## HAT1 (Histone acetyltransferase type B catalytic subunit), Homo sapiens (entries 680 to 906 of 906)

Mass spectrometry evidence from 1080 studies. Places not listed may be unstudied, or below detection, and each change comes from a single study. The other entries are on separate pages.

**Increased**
• 96 h after BCR stimulation vs before stimulation — primary chronic lymphocytic leukemia B cells from peripheral blood of patients, cultured ex vivo — 2.2-fold (n=6)
• DRESS vs healthy skin — pan-cytokeratin-positive keratinocytes laser-microdissected from FFPE skin biopsies of people — 1.5-fold (n=5)
• invasive carcinoma vs FOXJ1-negative epithelium — laser-microdissected epithelial cells from human fallopian tube lesions and high-grade serous carcinoma — 2.4-fold (n=6)
• cysteine-free medium vs complete medium (24 h) — human HEK293T cells — 1.5-fold (n=4)
• MG132 vs DMSO in cysteine-free medium — human HEK293T cells — 2.5-fold (n=4)
• MLN4924 vs DMSO in cysteine-free medium — human HEK293T cells — 1.7-fold (n=4)
• HNF4A DNA-binding domain deletion vs wild type, at day 16 — immature hepatocytes (day 16 of differentiation) derived from human embryonic stem cells — 1.9-fold (n=4)
• HCMV infection (72 h) vs mock, in wild-type cells — human HFF-1 foreskin fibroblasts — 2.2-fold (n=4)
• HCMV infection (72 h) vs mock, in ZAP knockout cells — human HFF-1 foreskin fibroblasts — 2.1-fold (n=4)
• day 2 vs day 0 of neuronal differentiation — H9 human embryonic stem cells differentiating into induced neurons by NGN2 induction — 1.5-fold (n=2)
• day 4 vs day 0 of neuronal differentiation — H9 human embryonic stem cells differentiating into induced neurons by NGN2 induction — 1.3-fold (n=2)
• iPSC 201B7 vs parental dermal fibroblasts — human induced pluripotent stem cells 201B7 vs human dermal fibroblasts HDF1388 in culture — 2.2-fold (n=3)
• lesional vs non-lesional skin of psoriasis patients — laser-microdissected inner epidermis (excluding stratum corneum) of human skin biopsies — 1.9-fold (n=8)
• lesional psoriasis skin vs healthy control skin — laser-microdissected inner epidermis (excluding stratum corneum) of human skin biopsies — 2-fold (n=8)
• JC polyomavirus infection (day 14) vs mock infection — small extracellular vesicles from the supernatant of human iPSC-derived astrocytes — quantified only in JCPyV D14 (n=4)
• JC polyomavirus infection (day 21) vs mock infection — small extracellular vesicles from the supernatant of human iPSC-derived astrocytes — quantified only in JCPyV D21 (n=4)
• JC polyomavirus infection (day 28) vs mock infection — small extracellular vesicles from the supernatant of human iPSC-derived astrocytes — quantified only in JCPyV D28 (n=4)
• day 3 vs day 0 of doxycycline-induced NGN3 differentiation — human NGN3-inducible iPSC-derived neurons (NGN3m line) differentiated in culture — 1.9-fold (n=3)
• PUM2 siRNA vs non-targeting siRNA — human KGN granulosa tumor cells — 1.8-fold (n=3)
• hepatocellular carcinoma tumor vs adjacent non-tumor tissue — liver tissue from patients with hepatocellular carcinoma — 3-fold (n=124)
• hepatocellular carcinoma tumor vs matched adjacent non-tumor tissue — liver tissue of hepatocellular carcinoma patients — 2.8-fold (n=8)
• lymphocyte-rich hepatocellular carcinoma vs adjacent normal tissue — formalin-fixed paraffin-embedded liver tissue from patients with hepatocellular carcinoma — 2.1-fold (n=13)
• lung tumor vs normal tumor-adjacent tissue — lung tissue of non-small cell lung cancer patients — 2.1-fold (n=25)
• squamous cell carcinoma vs adenocarcinoma — early-stage non-small cell lung cancer tumours — 1.3-fold (n=32)
• large cell carcinoma vs adenocarcinoma — early-stage non-small cell lung cancer tumours — 1.4-fold (n=22)
• large cell neuroendocrine carcinoma vs adenocarcinoma — early-stage non-small cell lung cancer tumours — 2.2-fold (n=10)
• squamous cell carcinoma vs adenocarcinoma — primary non-small cell lung tumours from patients — 1.8-fold (n=24)
• Melbourne Medium vs conventional DMEM, both in 2D culture — human MDA-MB-231 breast cancer cells — 1.7-fold (n=4)
• MDA-MB-231 triple-negative breast cancer cells vs non-tumorigenic MCF-10A cells — human MDA-MB-231 breast cancer cells vs human MCF-10A breast epithelial cells — 2.9-fold (n=9)
• 5 uM brequinar (7 days) vs DMSO — human PaTu-8902 pancreatic cancer cells — 1.5-fold (n=3)
• STAU1 knockdown vs control — human RD embryonal rhabdomyosarcoma cells — 1.7-fold (n=3)
• 12 h after enzymatic dissociation vs undissociated monolayer — human induced pluripotent stem cell-derived retinal pigment epithelium monolayers — 1.8-fold (n=3)
• 48 h after enzymatic dissociation vs undissociated monolayer — human induced pluripotent stem cell-derived retinal pigment epithelium monolayers — 2.7-fold (n=3)
• palbociclib alone (enlarged) vs palbociclib plus Torin1 for 6 days — human RPE1 cells arrested in G1 with palbociclib — 1.6-fold (n=3)
• enlarged cells vs contact-inhibited cells, both in palbociclib for 6 days — human RPE1 cells arrested in G1 with palbociclib — 1.4-fold (n=3)
• leiomyosarcoma vs undifferentiated pleomorphic sarcoma — formalin-fixed paraffin-embedded soft tissue sarcoma tumours from patients — 3.9-fold (n=10)
• H2O2 (5 min) vs untreated — chromatin fraction of human U2OS cells — 2.8-fold (n=4)
• H2O2 (20 min) vs untreated — chromatin fraction of human U2OS cells — 2-fold (n=4)
• reconditioning with whole blood vs decellularized — tissue-engineered human veins — 1.7-fold (n=15)

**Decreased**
• 6 Gy irradiation (48 h) vs untreated, in PBRM1 knockout cells — human 1BR3-hTERT immortalized fibroblasts — 2.4-fold (n=2)
• PeS-9 (4 µM, 48 h) vs DMSO vehicle — human 22Rv1 prostate cancer cells — 3.7-fold (n=3)
• vemurafenib (24 h) vs untreated — human A375 melanoma cells — 1.9-fold (n=3)
• RTCB knockout vs non-targeting control, both pre-treated with interferon alpha — human A549 lung adenocarcinoma cells pre-treated with interferon alpha — 1.6-fold (n=4)
• bleomycin (60 ug/mL, 72 h) vs DMSO control — human A549 lung adenocarcinoma cells — 2.3-fold (n=5)
• dexamethasone (1 µM, 48 h) vs untreated — human A549 lung adenocarcinoma cells — 1.7-fold (n=4)
• cisplatin vs dimethylformamide vehicle — human A549 lung carcinoma cells — 1.7-fold (n=5)
• RS-35d (20 µM, 24 h) vs DMSO vehicle — human BxPC-3 pancreatic ductal adenocarcinoma cells — 2.3-fold (n=3)
• ancestral SARS-CoV-2 (7 days) vs UV-inactivated ancestral virus — human Calu-3 lung adenocarcinoma cells — 1.3-fold (n=3)
• tazemetostat vs DMSO, wild-type HIV-1 infection — human CD4+ T cells infected in vitro with wild-type HIV-1 — 1.5-fold (n=6)
• day 70 vs day 0 of differentiation — human cerebral organoids derived from stem cells — 1.9-fold (n=4)
• day 120 vs day 0 of differentiation — human cerebral organoids derived from stem cells — 2.2-fold (n=4)
• differentiated cells vs stem cells — differentiated epithelial cells of human colon organoids grown in vitro vs stem cells of human colon organoids grown in vitro — 1.8-fold (n=3)
• interferon gamma (600 ng/ml, 48 h) vs DMSO vehicle control — colorectal cancer patient-derived organoid cells expanded in culture — 1.5-fold (n=3)
• cortical organoids (IDMA medium) vs undifferentiated iPSCs — 10-week cortical organoids differentiated from human induced pluripotent stem cells vs human induced pluripotent stem cells (UCLiOO017-A-1 line) — 3-fold (n=3)
• cortical organoids (BrainPhys medium) vs undifferentiated iPSCs — 10-week cortical organoids differentiated from human induced pluripotent stem cells vs human induced pluripotent stem cells (UCLiOO017-A-1 line) — 5.5-fold (n=3)
• STM METTL3 inhibitor vs DMSO — cultured human cells — 1.5-fold (n=4)
• 14 days of differentiation (PBS) vs undifferentiated — human neural stem cells differentiated in culture for 14 days vs human neural stem cells in culture — 1.5-fold (n=3)
• 30 days of differentiation vs undifferentiated stem cells — human neocortex-derived neuroepithelial stem cell cultures — 3-fold (n=3)
• 60 days of differentiation vs undifferentiated stem cells — human neocortex-derived neuroepithelial stem cell cultures — 3-fold (n=3)
• 90 days of differentiation vs undifferentiated stem cells — human neocortex-derived neuroepithelial stem cell cultures — 3.6-fold (n=3)
• 120 days of differentiation vs undifferentiated stem cells — human neocortex-derived neuroepithelial stem cell cultures — 3.1-fold (n=2)
• doxycycline-induced EWSR1-FLI1 knockdown vs untreated — human EW-22 Ewing sarcoma cells with doxycycline-inducible EWSR1-FLI1 shRNA — 1.6-fold (n=3)
• hydrocortisone (2.75 µM, 48 h) vs vehicle — human H1944 lung adenocarcinoma cells grown after hormone deprivation — 2.1-fold (n=3)
• gefitinib-resistant HCC827/GR vs parental HCC827 — human HCC827 lung adenocarcinoma cells — 2.1-fold (n=3)
• MRPS27 knockout vs wild type — human HEK293 cells — 1.6-fold (n=4)
• cPDS vs untreated — human HEK293T cells — 1.6-fold (n=5)
• day 12 of hepatogenic differentiation vs day 0 undifferentiated — human induced pluripotent stem cells undergoing hepatogenic differentiation — 5-fold (n=4)
• day 12 of HC3X differentiation vs day 0 undifferentiated — human induced pluripotent stem cells undergoing hepatogenic differentiation — 8.8-fold (n=4)
• day 20 of HC3X differentiation vs day 0 undifferentiated — human induced pluripotent stem cells undergoing hepatogenic differentiation — 9.7-fold (n=4)
• sodium butyrate (0.5 mM, 5 days) vs undifferentiated — human HL-60 clone 15 cells — 1.6-fold (n=4)
• narciclasine (24 h) vs DMSO — human HMC3 microglial cells — 2.1-fold (n=3)
• Torin2 (24 h) vs DMSO — human HMC3 microglial cells — 2.5-fold (n=3)
• PHD2 and GSTP1 double knockout vs control — human HT29 colorectal cancer cells — 1.6-fold (n=3)
• 25 µM mitragynine (24 h) vs DMSO vehicle — human HT-29 colorectal adenocarcinoma cells — 2.4-fold (n=5)
• 50 µM mitragynine (24 h) vs DMSO vehicle — human HT-29 colorectal adenocarcinoma cells — 2.2-fold (n=5)
• ionizing radiation-induced senescence vs proliferating cells — human hTERT RPE-1 retinal pigment epithelial cells — 5.6-fold (n=4)
• day 7 vs day 0 of differentiation — human imBMEP-A immortalized bone marrow erythroid progenitor cells — 11-fold (n=8)
• replicative senescent vs proliferative — NP-40-insoluble fraction of human IMR90 lung fibroblasts — 1.9-fold (n=4)
• replicative senescent vs proliferative, both ATP-supplemented — NP-40-insoluble fraction of human IMR90 lung fibroblasts — 1.9-fold (n=4)
• replicative senescent vs proliferative — NP-40-soluble fraction of human IMR90 lung fibroblasts — 1.8-fold (n=4)
• replicative senescent vs proliferative, both ATP-supplemented — NP-40-soluble fraction of human IMR90 lung fibroblasts — 1.8-fold (n=4)
• replicative senescent vs proliferative — total lysate of human IMR90 lung fibroblasts — 1.9-fold (n=4)
• Inflachromene (5 days) vs untreated — proliferative early-passage human IMR90 lung fibroblasts — 3.7-fold (n=3)
• serum starvation (0.01% FBS, 1 day) vs complete medium — proliferative early-passage human IMR90 lung fibroblasts — 2.5-fold (n=3)
• replicative senescence vs proliferative cells — human IMR90 lung fibroblasts — 1.6-fold (n=4)
• induced hepatocytes vs iPSCs, both control — induced hepatocytes differentiated from human iPSCs in culture vs human induced pluripotent stem cells — 3-fold (n=5)
• Ngn2-induced neurons (18 days) vs hiPSCs — human hiPSC-derived Ngn2-induced neurons vs human hiPSCs — 5.8-fold (n=2)
• ATG12 knockout vs wild type — day-12 induced neurons derived from human H9 embryonic stem cells — 1.3-fold (n=3)
• 9 days of differentiation vs undifferentiated iPSCs — human iPSC-derived NGN2-induced glial-free excitatory neurons (igNeurons) differentiated from iPSCs — 8-fold (n=3)
• day 7 of neuronal induction vs undifferentiated iPSCs — human iPSC-derived cells carrying doxycycline-inducible NGN2, cultured feeder-free — 3.7-fold (n=3)
• day 14 of neuronal induction vs undifferentiated iPSCs — human iPSC-derived cells carrying doxycycline-inducible NGN2, cultured feeder-free — 2.8-fold (n=3)
• day 60 vs day 5 of maturation, wild type — human iPSC-derived cardiomyocytes — 4.6-fold (n=3)
• day 60 vs day 5 of maturation, cTnC D65A mutant — human iPSC-derived cardiomyocytes — 2.9-fold (n=3)
• iPSC-derived endothelial cells (day 21) vs undifferentiated iPSCs — human iPSC-derived endothelial cells vs human induced pluripotent stem cells — 2.7-fold (n=3)
• day 17 of differentiation vs day 0 — human induced pluripotent stem cells differentiated into keratinocytes in culture — 2-fold (n=5)
• day 7 of neuronal differentiation vs undifferentiated iPSCs — human KOLF2.1J iPSCs differentiated into neurons in culture — 3.5-fold (n=5)
• day 10 of neuronal differentiation vs undifferentiated iPSCs — human KOLF2.1J iPSCs differentiated into neurons in culture — 6.4-fold (n=5)
• day 14 of neuronal differentiation vs undifferentiated iPSCs — human KOLF2.1J iPSCs differentiated into neurons in culture — 9-fold (n=5)
• day 21 of neuronal differentiation vs undifferentiated iPSCs — human KOLF2.1J iPSCs differentiated into neurons in culture — 8.8-fold (n=5)
• day 28 of neuronal differentiation vs undifferentiated iPSCs — human KOLF2.1J iPSCs differentiated into neurons in culture — 11-fold (n=5)
• day 5 vs day 3 of doxycycline-induced NGN3 differentiation — human NGN3-inducible iPSC-derived neurons (NGN3m line) differentiated in culture — 2.6-fold (n=3)
• day 4 of differentiation vs day 0 iPSCs — human Ff-I01 iPSCs differentiated into hepatocyte-like cells in 2D culture — 1.4-fold (n=2)
• day 7 of differentiation vs day 0 iPSCs — human Ff-I01 iPSCs differentiated into hepatocyte-like cells in 2D culture — 1.6-fold (n=3)
• day 9 of differentiation vs day 0 iPSCs — human Ff-I01 iPSCs differentiated into hepatocyte-like cells in 2D culture — 1.8-fold (n=3)
• day 11 of differentiation vs day 0 iPSCs — human Ff-I01 iPSCs differentiated into hepatocyte-like cells in 2D culture — 2.8-fold (n=3); this study has 3 more such comparisons
• basal-out suspension culture vs Matrigel culture, both in differentiation medium for 6 days — human jejunal enteroids derived from adult stem cells — 2.3-fold (n=4)
• apical-out suspension culture vs Matrigel culture, both in differentiation medium for 6 days — human jejunal enteroids derived from adult stem cells — 13-fold (n=4)
• ATP6V1E1 knockdown vs non-targeting control — lysosomes isolated by Lyso-IP from human K562 CRISPRi cells (total lysosomal extract) — 1.5-fold (n=3)
• differentiation day 1 (24 h) vs proliferating myoblasts (day -1) — immortalized human KM155C25 skeletal muscle satellite cells — 1.3-fold (n=3)
• differentiation day 2 (48 h) vs proliferating myoblasts (day -1) — immortalized human KM155C25 skeletal muscle satellite cells — 1.8-fold (n=3)
• differentiation day 3 (72 h) vs proliferating myoblasts (day -1) — immortalized human KM155C25 skeletal muscle satellite cells — 2-fold (n=3)
• differentiation day 4 (96 h) vs proliferating myoblasts (day -1) — immortalized human KM155C25 skeletal muscle satellite cells — 2.2-fold (n=3)
• HOTAIRM1 shRNA knockdown vs non-target shRNA — human LN-229 glioblastoma cells stably expressing shRNA — 1.6-fold (n=4)
• bicalutamide-resistant vs parental — human LNCaP prostate cancer cells grown as 3D organoids in matrix — 1.7-fold (n=4)
• apalutamide-resistant vs parental — human LNCaP prostate cancer cells grown as 3D organoids in matrix — 1.8-fold (n=4)
• 10 nM R1881 vs ethanol vehicle — human LNCaP cells grown in charcoal-stripped serum medium — 1.7-fold (n=3)
• compound T (48 h) vs DMSO — human LNCaP cells — 1.8-fold (n=3)
• day 15 of differentiation vs day 0, wild type — human LUHMES cells differentiated towards neurons in culture — 2.5-fold (n=3)
• STARD7 shRNA knockdown vs control shRNA — human MCF7 breast cancer cells — 1.7-fold (n=3)
• palbociclib (7 days) vs DMSO, in serum-containing medium — human MDA-MB-231 breast cancer cells — 2-fold (n=2)
• palbociclib (7 days) vs DMSO, serum-free medium for the last 24 h — human MDA-MB-231 breast cancer cells — 2-fold (n=3)
• palbociclib (7 days) vs DMSO — serum-free culture medium of human MDA-MB-231 breast cancer cells — 1.4-fold (n=3)
• doxycycline-induced CTTN knockdown vs uninduced — Mel-167 circulating melanoma tumor cell line with doxycycline-inducible CTTN shRNA — 1.6-fold (n=3)
• 100 nM crenolanib vs DMSO control — human MOLM-14 acute myeloid leukemia cells — 1.3-fold (n=3)
• crenolanib plus HPI-1 combination vs DMSO control — human MOLM-14 acute myeloid leukemia cells — 1.5-fold (n=3)
• differentiation medium vs proliferation medium — immortalized human skeletal muscle cells (7304.1 line) in differentiation medium vs immortalized human skeletal muscle cells (7304.1 line) in proliferation medium — 1.6-fold (n=3)
• day 10 vs day 1 of differentiation, with IGF1 — primary human myotubes differentiated in culture from skeletal muscle myoblasts in serum-free medium — 3.6-fold (n=4)
• ALKAL2 with lorlatinib vs ALKAL2 alone, 24 h — human NB1 neuroblastoma cells — 1.5-fold (n=2)
• doxycycline-induced CDS2 knockout vs DMSO vehicle — human OMM2.5 uveal melanoma cells expressing Cas9 with a doxycycline-inducible CDS2 sgRNA — 1.8-fold (n=3)
• BCL2 inhibitor (72 h) vs DMSO — human high-grade serous ovarian cancer cells — 2.2-fold (n=3)
• MEK inhibitor (72 h) vs DMSO — human high-grade serous ovarian cancer cells — 2-fold (n=3)
• RMC-7977 (168 h) vs DMSO — human PANC-1 pancreatic cancer cells — 1.5-fold (n=3)
• JWJ-01-306 (5 days) vs DMSO — human pancreatic ductal adenocarcinoma cells — 1.6-fold (n=3)
• day 59 duct-like organoids vs day 13 pancreatic progenitors — pancreatic cells differentiated in vitro from human embryonic stem cell line HUES8 — 1.8-fold (n=3)
• PC3 prostate cancer cells vs benign RWPE-1 cells, both in MEM — human PC3 prostate cancer cells vs human RWPE-1 benign prostate epithelial cells — 2.1-fold (n=3)
• compound T (48 h) vs DMSO — human PC3 cells — 2.1-fold (n=3)
• day 3 vs day 0 of neuronal induction, 2D culture — human ReNcell neural stem cells differentiated into neurons — 1.8-fold (n=2)
• day 8 vs day 0 of neuronal induction, 2D culture — human ReNcell neural stem cells differentiated into neurons — 2.9-fold (n=2)
• day 18 vs day 0 of neuronal induction, 2D culture — human ReNcell neural stem cells differentiated into neurons — 2.9-fold (n=2)
• day 3 vs day 0 of neuronal induction, 3D culture — human ReNcell neural stem cells differentiated into neurons — 2-fold (n=2); this study has 2 more such comparisons
• palbociclib 6 days vs 2 days — human RPE1 cells arrested in G1 with palbociclib — 1.5-fold (n=3)
• differentiated vs undifferentiated, wild type — human SH-SY5Y neuroblastoma cells — 1.5-fold (n=3)
• FT671 vs DMSO, undifferentiated — human SH-SY5Y neuroblastoma cells — 1.9-fold (n=3)
• ST8Sia2 siRNA silencing vs transfection reagent alone, both infected with T. cruzi — human SH-SY5Y neuroblastoma cells infected with Trypanosoma cruzi — 1.6-fold (n=3)
• retinoic acid in 10% FBS for 6 days vs undifferentiated — human SH-SY5Y neuroblastoma cells — 1.7-fold (n=3)
• differentiation for 10 days vs undifferentiated, wild type — human SH-SY5Y neuroblastoma cells — 4.9-fold (n=3)
• acidic pH 6.4 vs pH 7.4, both in hypoxia — human SW1222 colorectal cancer cells — 1.9-fold (n=3)
• day 90 vs day 60 — intact dorsal forebrain-enriched telencephalic organoids grown from human H9 embryonic stem cells — 1.5-fold (n=3)
• TNF plus cycloheximide (4 h) vs before treatment — culture supernatant of human THP-1 cells — 2.6-fold (n=4)
• TNF plus cycloheximide (24 h) vs before treatment — culture supernatant of human THP-1 cells — 2.6-fold (n=4)
• OPE mixture 1:20,000 vs vehicle — human THP-1 macrophages — 1.8-fold (n=3)
• PMA-differentiated M0 macrophages vs undifferentiated THP-1 monocytes — PMA-differentiated human THP-1 macrophages vs human THP-1 cells — 3.3-fold (n=3)
• CPSF6 knockdown vs non-silencing control, both at 39 °C — human U-2 OS osteosarcoma cells — 1.5-fold (n=4)
• 1 mM glyoxal (48 h) vs untreated — primary human umbilical vein endothelial cells (HUVEC) — 1.5-fold (n=4)
• TA shRNA knockdown vs no knockdown, both with doxycycline for 9 days — human WaGa Merkel cell carcinoma cells — 1.7-fold (n=3)
• TA shRNA knockdown vs wild type (10 days) — human WaGa Merkel cell carcinoma cells — 2.3-fold (n=3)
• aging vs control — human WI-38 fibroblast cells — 5.1-fold

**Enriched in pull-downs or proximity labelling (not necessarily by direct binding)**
• ARNTL pull-down vs IgG, enzalutamide-resistant 42D cells — RIME pull-downs from human 42D enzalutamide-resistant prostate cancer cells — 2.8-fold (n=4)
• BirA*-METTL3 (N-terminal) pull-down vs BirA* alone — streptavidin BioID pull-downs from human HEK293 T-REx Flp-In cells — 2.5-fold (n=4)
• BirA*-METTL3 (N-terminal) pull-down vs NLS-BirA* — streptavidin BioID pull-downs from human HEK293 T-REx Flp-In cells — 2-fold (n=4)
• wild-type Sec61b pull-down vs control pull-down — Sec61b pull-downs from human HEK293 cells — 15-fold (n=2)
• wild-type Sec61b pull-down with ER stress-inducing drug vs control pull-down — Sec61b pull-downs from human HEK293 cells — 16-fold (n=2)
• EHMT2-BirA*Flag pull-down vs BirA*Flag alone — streptavidin pull-downs from human HEK293 cells — 18-fold (n=3)
• tLT330-BirA*Flag pull-down vs BirA*Flag alone — streptavidin pull-downs from human HEK293 cells — 3.4-fold (n=3)
• wild-type GATAD1 pull-down vs non-induced control — anti-FLAG pull-downs from human Flp-In T-REx HEK-293 cells expressing BirA-FLAG-GATAD1 — 23-fold (n=3)
• GATAD1 S102P pull-down vs non-induced control — anti-FLAG pull-downs from human Flp-In T-REx HEK-293 cells expressing BirA-FLAG-GATAD1 — 6.9-fold (n=3)
• GATAD1 S102D pull-down vs non-induced control — anti-FLAG pull-downs from human Flp-In T-REx HEK-293 cells expressing BirA-FLAG-GATAD1 — 8.1-fold (n=3)
• GATAD1 S102A pull-down vs non-induced control — anti-FLAG pull-downs from human Flp-In T-REx HEK-293 cells expressing BirA-FLAG-GATAD1 — 12-fold (n=3)
• alkyne probe ABP816 pull-down vs DMSO — streptavidin pull-downs of probe-labelled HEK293 cell lysate — quantified only in Probe ABP816 (n=3)
• TwinStrep-AMPK alpha1 pull-down vs vector control pull-down — Strep affinity pull-downs from human HEK293T cells — 5.2-fold (n=3)
• ZBTB11-GFP pull-down vs GFP alone — anti-GFP chromatin pull-downs from human HEK293T cells with doxycycline-induced GFP-tagged protein — quantified only in ZBTB11-GFP (n=2)
• ZBTB7A-GFP pull-down vs GFP alone — anti-GFP chromatin pull-downs from human HEK293T cells with doxycycline-induced GFP-tagged protein — quantified only in ZBTB7A-GFP (n=2)
• FAM134C homodimer pull-down vs Venus fragments alone — anti-GFP pull-downs from human HEK293T cells transiently expressing split-Venus fragments — quantified only in FAM134C homodimer (n=3)
• 3xFLAG-DIDO1 pull-down vs empty vector — anti-FLAG pull-downs from human HEK293T cells transiently transfected with 3xFLAG constructs — quantified only in DIDO1 (n=3)
• 3xFLAG-DIDO2 pull-down vs empty vector — anti-FLAG pull-downs from human HEK293T cells transiently transfected with 3xFLAG constructs — quantified only in DIDO2 (n=3)
• 3xFLAG-DIDO3 pull-down vs empty vector — anti-FLAG pull-downs from human HEK293T cells transiently transfected with 3xFLAG constructs — quantified only in DIDO3 (n=3)
• 3xFLAG-DIDO3 ΔSPOC pull-down vs empty vector — anti-FLAG pull-downs from human HEK293T cells transiently transfected with 3xFLAG constructs — quantified only in DIDO3 ΔSPOC (n=3)
• full-length HA-NS1 (PR8, S103/I106, G184) pull-down vs untransfected control — anti-HA pull-downs from human HEK293T cells — quantified only in NS1 R/SI/G (n=4)
• FLAG-USP19 pull-down vs FLAG-MXRA8 pull-down — anti-FLAG pull-downs from human HEK293T cells — 2.3-fold (n=4)
• AKAP2 pull-down vs empty vector pull-down — Strep-Tactin pull-downs from human HEK293T cells — 10-fold (n=3)
• ARNTL pull-down vs IgG, cells in FBS — RIME pull-downs from human LNCaP prostate cancer cells — 2-fold (n=4)
• ARNTL pull-down vs IgG, cells treated with enzalutamide for 48 h — RIME pull-downs from human LNCaP prostate cancer cells — 2.1-fold (n=4)
• TRIM24 pull-down vs IgG — RIME pull-downs from human MCF-7 cells — quantified only in MCF-7 TRIM24 (n=4)
• anti-ER pull-down vs rabbit IgG, both Nutlin-treated — RIME pull-downs from human MCF7 cells — quantified only in ER Nutlin (n=4)
• Flag-UBL3 pull-down vs Flag empty vector — anti-FLAG pull-downs from human MDA-MB-231 cells — 5.7-fold (n=3)
• Flag-UBL3 pull-down vs Flag-UBL3 C113/114A mutant pull-down — anti-FLAG pull-downs from human MDA-MB-231 cells — 6.6-fold (n=3)
• surface-biotinylated capture vs control capture, hypoxia — streptavidin pull-downs from patient-derived glioblastoma culture U3017MG — quantified only in Surface hypoxia (n=3)
• endocytosed biotinylated capture vs control capture, hypoxia — streptavidin pull-downs from patient-derived glioblastoma culture U3017MG — quantified only in Endocytosed hypoxia (n=3)
• surface biotinylation pull-down vs non-biotinylated control — KMT2A-rearranged B-cell precursor acute lymphoblastic leukemia patient-derived xenograft cells isolated from spleens of NSG mice — quantified only in Biotinylated (n=11)
• GFP-FAM134B pull-down vs GFP alone — anti-GFP pull-downs from human U2OS cells — quantified only in FAM134B DMSO (n=3)
• TurboID-TAp53β pull-down vs TurboID alone — streptavidin pull-downs from human U2OS Flp-In T-REx cells expressing TurboID fusions, induced with tetracycline for 24 h — 7.6-fold (n=3)
• TurboID-Δ133p53α pull-down vs TurboID alone — streptavidin pull-downs from human U2OS Flp-In T-REx cells expressing TurboID fusions, induced with tetracycline for 24 h — 2.9-fold (n=3)
• TurboID-Δ40p53α pull-down vs TurboID alone — streptavidin pull-downs from human U2OS Flp-In T-REx cells expressing TurboID fusions, induced with tetracycline for 24 h — 7.3-fold (n=3)

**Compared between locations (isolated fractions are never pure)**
• embryonal carcinoma cells vs foreskin fibroblasts — Homo sapiens — quantified only in EC cells (n=3)
• immune-enriched vs tumor-enriched cellular neighborhood — archival FFPE triple-negative breast cancer tissue, laser-microdissected cellular neighborhoods — 3.6-fold lower (n=4)
• cancer-associated fibroblasts vs cancer cell lines — Homo sapiens — 2-fold lower (n=3)
• membrane/organelle fraction vs cytosol, resting cells — Homo sapiens CD4+ T cells — 1.4-fold lower (n=3)
• DCX-YFP high vs DCX-YFP negative cells, time point 1 — FACS-sorted cells from human cerebral organoids carrying a DCX-YFP reporter — 4.1-fold lower (n=3)
• cortical plate vs ventricular zone — microdissected layers of human developing neocortex — 6.7-fold lower (n=4, technical repeats)
• nucleus vs cytoplasm in mock-infected cells — Homo sapiens cultured cells — 4.3-fold lower (n=4)
• embryonic stem cells vs foreskin fibroblasts — Homo sapiens — quantified only in hESCs (n=3)
• fibroblasts vs iPSCs — Homo sapiens — 1.8-fold lower (n=3)
• foreskin fibroblasts vs H9 embryonic stem cells — Homo sapiens — 2-fold lower (n=3)
• foreskin fibroblasts vs HS980 embryonic stem cells — Homo sapiens — 2.1-fold lower (n=3)
• HUVECs vs iPSCs — Homo sapiens — 2.2-fold lower (n=3)
• hiPS cells vs HEK293 cells, both carrying inducible KRAB-dCas9 — Homo sapiens — 1.8-fold lower (n=3)
• KURAMOCHI vs OVSAHO cells — Homo sapiens — 1.7-fold higher (n=6)
• KURAMOCHI vs NIHOVCAR3 cells — Homo sapiens — 1.7-fold higher (n=6)
• low-density vs normal-density neutrophils, both from G-CSF-treated donors — Homo sapiens — 5.3-fold higher (n=6)
• low-density vs normal-density neutrophils, both after surgery — Homo sapiens — 12-fold higher (n=4)
• MCF-7 vs HEK293 cells — Homo sapiens — 1.9-fold lower (n=3)
• nucleus vs whole cell input — human neural stem cells — 2.8-fold lower (n=4)
• nucleus vs cytosol — human neural stem cells — 3.1-fold lower (n=4)
• hSYN1::dTomato+ neurons vs SOX2::EGFP+ progenitors at day 40 — Homo sapiens — 2.1-fold lower (n=3)
• hSYN1::dTomato+ neurons vs SOX2::EGFP+ progenitors at day 60 — Homo sapiens — 2.6-fold lower (n=3)
• hSYN1::dTomato+ neurons vs SOX2::EGFP+ progenitors at day 90 — Homo sapiens — 2.4-fold lower (n=3)
• hSYN1::dTomato+ neurons vs SOX2::EGFP+ progenitors at day 120 — Homo sapiens — 3.1-fold lower (n=3)
• regulatory T cells vs conventional CD4+ T cells — Homo sapiens — 1.7-fold higher (n=3)
• small extracellular vesicles vs cell lysate — human SW480 colorectal cancer cells — quantified only in SW480 lysate (n=3)
• small membrane-bound remnants vs cell lysate — human SW480 colorectal cancer cells — quantified only in SW480 lysate (n=3)
• small membrane-bound remnants vs cell lysate — human SW620 colorectal cancer cells — quantified only in SW620 lysate (n=3)

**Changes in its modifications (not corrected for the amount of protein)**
• K15 acetylation (O14929): HDAC3 knockout with catalytically inactive HDAC3 vs wild type — human HAP1 cells — 1.4-fold lower (n=3)
• K325 acetylation (O14929): HDAC3 knockout with catalytically inactive HDAC3 vs wild type — human HAP1 cells — 1.4-fold lower (n=3)
• S361 phosphorylation (O14929): hypoxia and glucose deprivation vs normoxia and glucose-replete — human 5637 bladder cancer cells — 2.6-fold lower (n=3)
• S361 phosphorylation (O14929): vvDD-IL2 vaccinia virus infection vs mock — human PANC-1 pancreatic carcinoma cells — 1.4-fold lower (n=4)
• S361 phosphorylation (O14929): DYRK1A(WT)-SFB overexpression vs parental — human RPE-1 retinal pigment epithelial cells — 3-fold lower (n=4)
• S361 phosphorylation (O14929): kinase-dead DYRK1A(K188R)-SFB vs wild-type DYRK1A-SFB overexpression — human RPE-1 retinal pigment epithelial cells — 2.9-fold higher (n=4)